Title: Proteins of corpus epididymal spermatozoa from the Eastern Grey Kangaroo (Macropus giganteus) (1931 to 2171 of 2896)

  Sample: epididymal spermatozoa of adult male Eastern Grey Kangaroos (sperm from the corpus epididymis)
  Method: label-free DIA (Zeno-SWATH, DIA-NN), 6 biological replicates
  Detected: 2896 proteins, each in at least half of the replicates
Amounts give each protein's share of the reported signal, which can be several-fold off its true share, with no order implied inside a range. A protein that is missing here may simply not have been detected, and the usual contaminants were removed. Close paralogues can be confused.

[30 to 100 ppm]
Fibrous sheath-interacting protein 2 C-terminal domain-containing protein (A0A4X2JUV8) from Vombatus ursinus; Fructose-1,6-bisphosphatase 1 (A0A4X2L5V6) from Vombatus ursinus; Uncharacterized protein (A0A4X2L963) from Vombatus ursinus; HECT-type E3 ubiquitin transferase (A0A4X2LC09) from Vombatus ursinus; DPY30 domain containing 1 (A0A4X2LMT0) from Vombatus ursinus; Mth938 domain-containing protein (AAMDC) from Vombatus ursinus; Alanyl-tRNA synthetase domain containing 1 (AARSD1) from Vombatus ursinus; Cholesterol transporter ABCA5 (ABCA5) from Phascolarctos cinereus; ATP binding cassette subfamily C member 11 (ABCC11) from Vombatus ursinus; ATP-binding cassette sub-family E member 1 (ABCE1) from Vombatus ursinus; ATP-binding cassette sub-family F member 1 (ABCF1) from Vombatus ursinus; palmitoyl-protein hydrolase (ABHD17A) from Vombatus ursinus; Acireductone dioxygenase (ADI1) from Vombatus ursinus; Alkylglycerone-phosphate synthase (AGPS) from Vombatus ursinus; Adenosylhomocysteinase like 2 (AHCYL2) from Vombatus ursinus; Ankyrin repeat domain 49 (ANKRD49) from Vombatus ursinus; Annexin (ANXA9) from Phascolarctos cinereus; Apoptosis inhibitor 5 (API5) from Vombatus ursinus; MICOS complex subunit (APOO) from Vombatus ursinus; MICOS complex subunit (APOOL) from Vombatus ursinus; DCC-interacting protein 13-alpha (APPL1) from Vombatus ursinus; DCC-interacting protein 13-beta (APPL2) from Vombatus ursinus; ARF guanine nucleotide exchange factor 2 (ARFGEF2) from Vombatus ursinus; ADP-ribosylation factor-like protein 6-interacting protein 1 isoform X1 (ARL6IP1) from Phascolarctos cinereus; Armadillo repeat containing 3 (ARMC3) from Vombatus ursinus.
Armadillo repeat-containing protein 8 (ARMC8) from Vombatus ursinus; Asparagine synthetase [glutamine-hydrolyzing] (ASNS) from Vombatus ursinus; Argininosuccinate synthase (ASS1) from Vombatus ursinus; Ubiquitin-like-conjugating enzyme ATG3 (ATG3) from Vombatus ursinus; Bifunctional purine biosynthesis protein ATIC (ATIC) from Phascolarctos cinereus; Atlastin GTPase 3 (ATL3) from Vombatus ursinus; gamma-butyrobetaine dioxygenase (BBOX1) from Vombatus ursinus; BCL2 interacting protein 1 (BNIP1) from Vombatus ursinus; Coiled-coil domain-containing protein 114 (CCDC114) from Phascolarctos cinereus; Coiled-coil domain-containing protein 146 (CCDC146) from Phascolarctos cinereus; Coiled-coil domain-containing protein 173 (CCDC173) from Phascolarctos cinereus; Coiled-coil domain-containing protein 189 isoform X1 (CCDC189) from Phascolarctos cinereus; Cadherin-1 (CDH1) from Phascolarctos cinereus; CDP-diacylglycerol--inositol 3-phosphatidyltransferase (CDIPT) from Vombatus ursinus; CUGBP Elav-like family member 1 (CELF1) from Vombatus ursinus; Cilia- and flagella-associated protein 91 (CFAP91) from Vombatus ursinus; CFAP97 domain containing 1 (CFAP97D1) from Vombatus ursinus; Ciliary microtubule inner protein 1 (CIMIP1) from Vombatus ursinus; Claudin (CLDN8) from Phascolarctos cinereus; Chloride intracellular channel protein (CLIC4) from Vombatus ursinus; ATP-dependent clpX-like chaperone, mitochondrial (CLPX) from Vombatus ursinus; Citramalyl-CoA lyase, mitochondrial (CLYBL) from Phascolarctos cinereus; N-acylneuraminate cytidylyltransferase (CMAS) from Vombatus ursinus; Conserved oligomeric Golgi complex subunit 7 (COG7) from Vombatus ursinus; Coatomer subunit gamma (COPG2) from Vombatus ursinus.
COP9 signalosome complex subunit 5 (COPS5) from Phascolarctos cinereus; Coronin (CORO1B) from Vombatus ursinus; Oxygen-dependent coproporphyrinogen-III oxidase, mitochondrial (CPOX) from Vombatus ursinus; Cold shock domain-containing protein E1 (CSDE1) from Vombatus ursinus; C-terminal-binding protein 1 (CTBP1) from Vombatus ursinus; CTD nuclear envelope phosphatase 1 (CTDNEP1) from Phascolarctos cinereus; Cullin-1 (CUL1) from Vombatus ursinus; Cullin-5 (CUL5) from Vombatus ursinus; Cytochrome P450 family 20 subfamily A member 1 (CYP20A1) from Vombatus ursinus; Probable ATP-dependent RNA helicase DDX23 (DDX23) from Vombatus ursinus; Derlin (DERL1) from Vombatus ursinus; Dehydrogenase/reductase SDR family member 1 (DHRS1) from Phascolarctos cinereus; Protein diaphanous homolog 1 isoform X1 (DIAPH1) from Phascolarctos cinereus; DnaJ homolog subfamily C member 5B (DNAJC5B) from Phascolarctos cinereus; Dynein regulatory complex subunit 3 (DRC3) from Vombatus ursinus; Developmentally regulated GTP binding protein 2 (DRG2) from Vombatus ursinus; Dymeclin (DYM) from Vombatus ursinus; Dysferlin isoform X7 (DYSF) from Phascolarctos cinereus; Ecm29 proteasome adaptor and scaffold (ECPAS) from Vombatus ursinus; Eukaryotic translation elongation factor 1 epsilon-1 (EEF1E1) from Vombatus ursinus; 116 kDa U5 small nuclear ribonucleoprotein component (EFTUD2) from Vombatus ursinus; Eukaryotic translation initiation factor 4C (EIF1AX) from Vombatus ursinus; Eukaryotic translation initiation factor 3 subunit F (EIF3F) from Vombatus ursinus; Eukaryotic translation initiation factor 3 subunit G (EIF3G) from Vombatus ursinus; Eukaryotic translation initiation factor 4 gamma 1 isoform X1 (EIF4G1) from Phascolarctos cinereus.
Eukaryotic translation initiation factor 4H (EIF4H) from Vombatus ursinus; Enolase-phosphatase E1 isoform X1 (ENOPH1) from Phascolarctos cinereus; Band 4.1-like protein 2 isoform X11 (EPB41L2) from Phascolarctos cinereus; Epsin 1 (EPN1) from Vombatus ursinus; Aminopeptidase (ERAP1) from Vombatus ursinus; Endoplasmic reticulum-Golgi intermediate compartment protein (ERGIC3) from Vombatus ursinus; Exocyst complex component 2 (EXOC2) from Vombatus ursinus; Flavin-containing monooxygenase 5 (FMO5) from Vombatus ursinus; RNA-binding protein FXR1 (FXR1) from Vombatus ursinus; Galactocerebrosidase (GALC) from Vombatus ursinus; N-acetylgalactosamine-6-sulfatase (GALNS) from Vombatus ursinus; Glycerophosphodiester phosphodiesterase 1 isoform X1 (GDE1) from Phascolarctos cinereus; Golgi to ER traffic protein 4 homolog isoform X1 (GET4) from Phascolarctos cinereus; Glutamine--fructose-6-phosphate aminotransferase [isomerizing] 1 (GFPT1) from Vombatus ursinus; Glutaredoxin-related protein 5, mitochondrial (GLRX5) from Vombatus ursinus; Guanine nucleotide-binding protein subunit alpha (GNA11) from Vombatus ursinus; Guanine nucleotide-binding protein G(o) subunit alpha (GNAO1) from Vombatus ursinus; Golgi phosphoprotein 3 (GOLPH3) from Vombatus ursinus; Golgi SNAP receptor complex member 2 (GOSR2) from Vombatus ursinus; aspartate transaminase (GOT1L1) from Vombatus ursinus; Gephyrin (GPHN) from Phascolarctos cinereus; Glutathione peroxidase (GPX1) from Phascolarctos cinereus; 2-hydroxyacyl-CoA lyase 1 (HACL1) from Phascolarctos cinereus; small monomeric GTPase (HRAS) from Vombatus ursinus; HYDIN axonemal central pair apparatus protein (HYDIN) from Vombatus ursinus.
Isoleucine--tRNA ligase, cytoplasmic (IARS1) from Vombatus ursinus; Isocitrate dehydrogenase [NAD] subunit, mitochondrial (IDH3G) from Phascolarctos cinereus; Ras GTPase-activating-like protein IQGAP1 (IQGAP1) from Phascolarctos cinereus; Isovaleryl-CoA dehydrogenase, mitochondrial (IVD) from Vombatus ursinus; Kinesin light chain (KLC1) from Vombatus ursinus; Importin subunit alpha (KPNA6) from Vombatus ursinus; small monomeric GTPase (KRAS) from Phascolarctos cinereus; Ribosomal biogenesis protein LAS1L isoform X1 (LAS1L) from Phascolarctos cinereus; Protein lin-7 homolog (LIN7C) from Vombatus ursinus; Hyaluronidase (LOC110194163) from Phascolarctos cinereus; Uncharacterized protein C1orf158-like (LOC110197934) from Phascolarctos cinereus; Rap1 GTPase-GDP dissociation stimulator 1-like isoform X1 (LOC110201591) from Phascolarctos cinereus; Spectrin alpha chain, erythrocytic 1 (LOC110201855) from Phascolarctos cinereus; SURF1-like protein (LOC110205385) from Phascolarctos cinereus; isopentenyl-diphosphate Delta-isomerase (LOC110211222) from Phascolarctos cinereus; AAA+ ATPase domain-containing protein (LOC114032244) from Vombatus ursinus; Alanine aminotransferase 1 (LOC114039868) from Vombatus ursinus; m7GpppN-mRNA hydrolase NUDT17 (LOC114043057) from Vombatus ursinus; E3 SUMO-protein ligase RanBP2 (LOC114046165) from Vombatus ursinus; cysteine--tRNA ligase (LOC114046270) from Vombatus ursinus; Xaa-Pro dipeptidase (LOC114046951) from Vombatus ursinus; Prostaglandin G/H synthase 1 (LOC114047086) from Vombatus ursinus; Alpha-2-macroglobulin receptor-associated protein (LRPAP1) from Phascolarctos cinereus; Leucine-rich PPR motif-containing protein, mitochondrial (LRPPRC) from Phascolarctos cinereus; S-adenosylmethionine synthase (MAT1A) from Vombatus ursinus.
Malonyl-CoA-acyl carrier protein transacylase, mitochondrial (MCAT) from Vombatus ursinus; Calcium uniporter protein (MCU) from Vombatus ursinus; Methionine aminopeptidase (METAP1) from Vombatus ursinus; MOB-like protein phocein (MOB4) from Vombatus ursinus; Large ribosomal subunit protein bL12m (MRPL12) from Phascolarctos cinereus; Mitochondrial ribosomal protein S22 (MRPS22) from Vombatus ursinus; Mitochondrial carrier homolog 1 (MTCH1) from Vombatus ursinus; Monofunctional C1-tetrahydrofolate synthase, mitochondrial (MTHFD1L) from Vombatus ursinus; Exosome RNA helicase MTR4 (MTREX) from Vombatus ursinus; LOW QUALITY PROTEIN: MYCBP-associated protein (MYCBPAP) from Phascolarctos cinereus; Myosin light chain kinase, smooth muscle (MYLK) from Phascolarctos cinereus; NAD kinase 2, mitochondrial (NADK2) from Phascolarctos cinereus; Nicastrin (NCSTN) from Vombatus ursinus; Sialidase-1 (NEU1) from Phascolarctos cinereus; Nucleolar protein 56 (NOP56) from Phascolarctos cinereus; Nucleobindin-1 (NUCB1) from Phascolarctos cinereus; Nuclear migration protein nudC (NUDC) from Phascolarctos cinereus; diphosphoinositol-polyphosphate diphosphatase (NUDT3) from Vombatus ursinus; Nuclear transport factor 2 (NUTF2) from Vombatus ursinus; Oxysterol-binding protein (OSBP2) from Phascolarctos cinereus; Oxidation resistance protein 1 (OXR1) from Phascolarctos cinereus; non-specific serine/threonine protein kinase (PAK2) from Vombatus ursinus; Probable proline--tRNA ligase, mitochondrial (PARS2) from Phascolarctos cinereus; DNA sliding clamp PCNA (PCNA) from Phascolarctos cinereus; Programmed cell death protein 4 (PDCD4) from Vombatus ursinus.
Retinal rod rhodopsin-sensitive cGMP 3',5'-cyclic phosphodiesterase subunit delta (PDE6D) from Vombatus ursinus; Peroxisomal ATPase PEX1 (PEX1) from Phascolarctos cinereus; Prefoldin subunit 4 (PFDN4) from Phascolarctos cinereus; Prefoldin subunit 6 (PFDN6) from Vombatus ursinus; phosphorylase kinase (PHKG2) from Vombatus ursinus; Phosphatidylinositol 5-phosphate 4-kinase type-2 gamma (PIP4K2C) from Vombatus ursinus; PITH domain-containing protein 1 (PITHD1) from Phascolarctos cinereus; Plasminogen receptor with a C-terminal lysine (PLGRKT) from Vombatus ursinus; Plexin-B2 (PLXNB2) from Phascolarctos cinereus; Polyribonucleotide nucleotidyltransferase 1, mitochondrial (PNPT1) from Vombatus ursinus; Polymerase delta-interacting protein 2 (POLDIP2) from Vombatus ursinus; Peptidyl-prolyl cis-trans isomerase (PPIL1) from Phascolarctos cinereus; protein-serine/threonine phosphatase (PPM1A) from Vombatus ursinus; Protein phosphatase 1B (PPM1B) from Vombatus ursinus; Protein phosphatase 1G (PPM1G) from Vombatus ursinus; Serine/threonine-protein phosphatase 4 regulatory subunit 1 (PPP4R1) from Phascolarctos cinereus; Serine/threonine-protein phosphatase (PPP6C) from Phascolarctos cinereus; Palmitoyl-protein thioesterase 1 (PPT1) from Vombatus ursinus; Prominin-1 isoform X1 (PROM1) from Phascolarctos cinereus; Phosphoribosyl pyrophosphate synthase-associated protein 2 (PRPSAP2) from Vombatus ursinus; 15-oxoprostaglandin 13-reductase (PTGR3) from Vombatus ursinus; 6-pyruvoyl tetrahydrobiopterin synthase (PTS) from Phascolarctos cinereus; Poly(U)-binding-splicing factor PUF60 (PUF60) from Vombatus ursinus; Ras-related protein Rab-25 (RAB25) from Vombatus ursinus; Ras-related protein Rab-35 (RAB35) from Phascolarctos cinereus.
small monomeric GTPase (RAB5A) from Vombatus ursinus; small monomeric GTPase (RAB5B) from Vombatus ursinus; small monomeric GTPase (RAB9A) from Vombatus ursinus; Rab-like protein 6 (RABL6) from Phascolarctos cinereus; RNA-binding protein 47 (RBM47) from Vombatus ursinus; Reticulocalbin-2 (RCN2) from Vombatus ursinus; 2-iminobutanoate/2-iminopropanoate deaminase (RIDA) from Phascolarctos cinereus; E3 ubiquitin-protein ligase RNF123 (RNF123) from Vombatus ursinus; mRNA cap guanine-N(7) methyltransferase (RNMT) from Phascolarctos cinereus; Ribosomal protein S6 kinase (RPS6KA3) from Vombatus ursinus; Ras-related GTP-binding protein (RRAGC) from Vombatus ursinus; Protein RUFY3 isoform X1 (RUFY3) from Phascolarctos cinereus; SUMO-activating enzyme subunit 1 (SAE1) from Phascolarctos cinereus; Sarcosine dehydrogenase, mitochondrial (SARDH) from Phascolarctos cinereus; Septin (SEPT6) from Phascolarctos cinereus; SERPINE1 mRNA binding protein 1 (SERBP1) from Vombatus ursinus; Serine incorporator 1 (SERINC1) from Vombatus ursinus; SH3 domain-binding glutamic acid-rich-like protein (SH3BGRL3) from Vombatus ursinus; Sirtuin 3 (SIRT3) from Vombatus ursinus; Tricarboxylate transport protein, mitochondrial (SLC25A1) from Vombatus ursinus; Mitochondrial thiamine pyrophosphate carrier (SLC25A19) from Phascolarctos cinereus; Mitochondrial uncoupling protein 4 (SLC25A27) from Vombatus ursinus; Mitochondrial basic amino acids transporter (SLC25A29) from Vombatus ursinus; Solute carrier family 25 member 51 (SLC25A51) from Phascolarctos cinereus; Solute carrier family 4 member 11 (SLC4A11) from Vombatus ursinus.
non-specific serine/threonine protein kinase (SLK) from Vombatus ursinus; Structural maintenance of chromosomes protein (SMC1A) from Phascolarctos cinereus; Vacuolar-sorting protein SNF8 (SNF8) from Vombatus ursinus; NHP2-like protein 1 (SNU13) from Phascolarctos cinereus; Sorting nexin (SNX6) from Phascolarctos cinereus; Sperm-associated antigen 16 protein (SPAG16) from Phascolarctos cinereus; Sperm-associated antigen 17 isoform X1 (SPAG17) from Phascolarctos cinereus; Spectrin alpha chain, non-erythrocytic 1 (SPTAN1) from Phascolarctos cinereus; Spectrin beta chain (SPTBN2) from Phascolarctos cinereus; Spermidine synthase (SRM) from Vombatus ursinus; Signal recognition particle receptor subunit alpha (SRPRA) from Vombatus ursinus; Serrate RNA effector molecule homolog (SRRT) from Vombatus ursinus; Serine/arginine-rich splicing factor 10 (SRSF10) from Vombatus ursinus; Small RNA binding exonuclease protection factor La (SSB) from Vombatus ursinus; Syntaxin-3 (STX3) from Phascolarctos cinereus; Small ubiquitin-related modifier (SUMO1) from Vombatus ursinus; ATP-dependent RNA helicase SUPV3L1, mitochondrial (SUPV3L1) from Vombatus ursinus; V-type proton ATPase subunit a (TCIRG1) from Vombatus ursinus; Coiled-coil domain containing 105 (TEKTL1) from Vombatus ursinus; Protein THEM6 (THEM6) from Phascolarctos cinereus; Thimet oligopeptidase (THOP1) from Vombatus ursinus; Thy-1 membrane glycoprotein (THY1) from Vombatus ursinus; Transmembrane protein 120A (TMEM120A) from Phascolarctos cinereus; Transmembrane and ubiquitin-like domain-containing protein 1 (TMUB1) from Vombatus ursinus; Torsin-1A-interacting protein 1 (TOR1AIP1) from Vombatus ursinus.
TPD52 like 1 (TPD52L1) from Vombatus ursinus; Tropomyosin alpha-4 chain isoform X2 (TPM4) from Phascolarctos cinereus; Trafficking protein particle complex subunit (TRAPPC1) from Vombatus ursinus; E3 ubiquitin-protein ligase (TRIP12) from Vombatus ursinus; Translin (TSN) from Vombatus ursinus; Tetratricopeptide repeat protein 38 (TTC38) from Phascolarctos cinereus; Tetratricopeptide repeat protein 7A (TTC7A) from Vombatus ursinus; Tubulin tyrosine ligase like 12 (TTLL12) from Vombatus ursinus; Twinfilin-1 (TWF1) from Vombatus ursinus; tRNA wybutosine-synthesizing protein 5 (TYW5) from Phascolarctos cinereus; Splicing factor U2AF subunit (U2AF2) from Vombatus ursinus; Ubiquilin-1 isoform X1 (UBQLN1) from Phascolarctos cinereus; Ubiquitin domain-containing protein 2 (UBTD2) from Phascolarctos cinereus; UDP-glucuronic acid decarboxylase 1 (UXS1) from Phascolarctos cinereus; Vacuole membrane protein 1 (VMP1) from Vombatus ursinus; WD repeat-containing protein 63 isoform X1 (WDR63) from Phascolarctos cinereus.